# atpH – ATP synthase subunit c, chloroplastic in Arabidopsis thaliana [P56760]

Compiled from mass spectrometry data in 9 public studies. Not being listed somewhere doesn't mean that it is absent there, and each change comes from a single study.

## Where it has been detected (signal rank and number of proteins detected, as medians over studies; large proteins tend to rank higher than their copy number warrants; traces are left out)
rosette  rank 760 of 2300 (2 studies, 430 to 1100)
shoot  rank 1600 of 4800 (2 studies, 780 to 2500)

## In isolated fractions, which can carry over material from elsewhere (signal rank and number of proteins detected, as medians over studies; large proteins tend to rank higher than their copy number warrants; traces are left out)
leaf, thylakoid membranes  rank 120 of 1600 (2 studies, 110 to 120)
shoot, thylakoids  rank 220 of 2600 (1 study)

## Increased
pNHP1 line vs wild type, in leaves of 28-day-old Arabidopsis thaliana plants: 2.8-fold (n=3)
pNHP2 line vs wild type, in leaves of 28-day-old Arabidopsis thaliana plants: 4.3-fold (n=3)

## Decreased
ciaf1-1 mutant vs wild type Col-0, in leaves of mature rosette of Arabidopsis thaliana: 1.5-fold (n=2)